**SLC26A2 (Sulfate transporter), Macaca mulatta**

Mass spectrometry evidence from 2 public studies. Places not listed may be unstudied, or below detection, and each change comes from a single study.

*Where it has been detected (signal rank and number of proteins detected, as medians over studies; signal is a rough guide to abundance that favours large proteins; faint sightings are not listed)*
seminal plasma — rank 480 of 1600 (1 study)
adrenal gland — rank 1000 of 7100 (1 study)
kidney — rank 1900 of 5900 (1 study)
cecum — rank 2400 of 6500 (1 study)
thyroid gland — rank 2600 of 5000 (1 study)
lung — rank 3500 of 6200 (1 study)
aortic arch — rank 3200 of 4800 (1 study)
pancreas — rank 3300 of 5300 (1 study)
duodenum — rank 4000 of 5900 (1 study)
stomach — rank 4200 of 6600 (1 study)